PA2363, Type VI secretion system baseplate subunit TssK, Pseudomonas aeruginosa

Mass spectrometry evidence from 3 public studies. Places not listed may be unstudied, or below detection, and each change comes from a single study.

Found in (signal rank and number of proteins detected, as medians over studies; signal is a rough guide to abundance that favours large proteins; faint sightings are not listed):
* cultured cells: rank 1800 of 3800 (3 studies, 1200 to 2100)

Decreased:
* oxaborole-resistant mutant 5 vs wild type [Pseudomonas aeruginosa cultured in LB medium to early stationary phase]: 3.6-fold (n=4)
* oxaborole-resistant mutant 7 vs wild type [Pseudomonas aeruginosa cultured in LB medium to early stationary phase]: 3-fold (n=4)
* oxaborole-resistant mutant 10 vs wild type [Pseudomonas aeruginosa cultured in LB medium to early stationary phase]: 3.6-fold (n=4)
* oxaborole-resistant mutant 11 vs wild type [Pseudomonas aeruginosa cultured in LB medium to early stationary phase]: 4.8-fold (n=4)